NUP43 (NUP43 protein), Bos taurus

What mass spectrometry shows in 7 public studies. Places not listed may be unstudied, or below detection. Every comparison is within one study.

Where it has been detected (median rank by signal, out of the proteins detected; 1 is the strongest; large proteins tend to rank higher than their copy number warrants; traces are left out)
blastocyst: no. 960 of 2000 (1 study)
MDBK cells (Bos taurus with Caprine alphaherpesvirus 1): no. 1900 of 3100 (1 study)
MDBK cells: no. 1900 of 3100 (1 study)
rumen epithelium: no. 2100 of 3000 (1 study)
submandibular gland: no. 2100 of 3100 (1 study)
testis: no. 2600 of 4400 (1 study)
kidney: no. 3100 of 5200 (1 study)
myoblasts: no. 3200 of 4800 (1 study)